Fbp1 (Fat-body protein 1) in Drosophila melanogaster [Q04691]

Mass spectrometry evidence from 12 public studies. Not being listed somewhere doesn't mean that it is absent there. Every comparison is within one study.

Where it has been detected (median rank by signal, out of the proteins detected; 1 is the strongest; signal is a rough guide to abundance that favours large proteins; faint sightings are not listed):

* prepupa	no. 12 of 6900 (1 study)
* whole body	no. 6 of 1600 (2 studies, 2 to 10)
* testis	no. 100 of 5700 (1 study)
* midgut	no. 570 of 1900 (2 studies, 530 to 600)
* head	no. 2200 of 4600 (2 studies, 2000 to 2500)

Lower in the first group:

* POLγ exonuclease-deficient mtDNA mutator vs tamas wild-type control, in fat body of third instar Drosophila melanogaster larvae: 3× (n=4)
* Lsp2 knockdown vs control, in Drosophila melanogaster prepupae: 2.5× (n=6)

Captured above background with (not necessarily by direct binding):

* Golgi Mgat2-TurboID vs cytosolic V5-TurboID labeling, in NeutrAvidin pull-downs of biotinylated proteins from fat body of Drosophila melanogaster larvae 6 h after wing imaginal disc ablation: 18× (n=3)
* ER BirA*G3-ER vs cytosolic V5-TurboID labeling, in NeutrAvidin pull-downs of biotinylated proteins from fat body of Drosophila melanogaster larvae 6 h after wing imaginal disc ablation: 17× (n=3)
* Golgi Mgat2-TurboID vs lacZ without TurboID, in NeutrAvidin pull-downs of biotinylated proteins from fat body of Drosophila melanogaster larvae 6 h after wing imaginal disc ablation: 3.4× (n=3)
* Golgi Mgat2-TurboID vs cytosolic V5-TurboID labeling, in NeutrAvidin pull-downs of biotinylated proteins from fat body of Drosophila melanogaster larvae 0 h after wing imaginal disc ablation: 13× (n=3); this study has 4 more such comparisons
* meta-loop anchor L34_A39 DNA vs control DNA pull-down, in DNA pull-downs of in vitro assembled chromatin from Drosophila melanogaster embryo extract incubated with adult head nuclear extract: 2× (n=3)
* anti-BRP immunoprecipitation vs IgG control, in immunoprecipitates from synaptosome preparations of adult Drosophila melanogaster heads: 11× (n=4)
* Golgi Mgat2-TurboID vs lacZ control without TurboID, in biotinylated proteins pulled down from larval hemolymph of Drosophila melanogaster expressing a biotin ligase in the fat body: 6.6× (n=3)
* ER BirA*G3-ER vs lacZ control without TurboID, in biotinylated proteins pulled down from larval hemolymph of Drosophila melanogaster expressing a biotin ligase in the fat body: 4.3× (n=3)
* Golgi Mgat2-TurboID vs cytosolic V5-TurboID, in biotinylated proteins pulled down from larval hemolymph of Drosophila melanogaster expressing a biotin ligase in the fat body: 6.4× (n=3)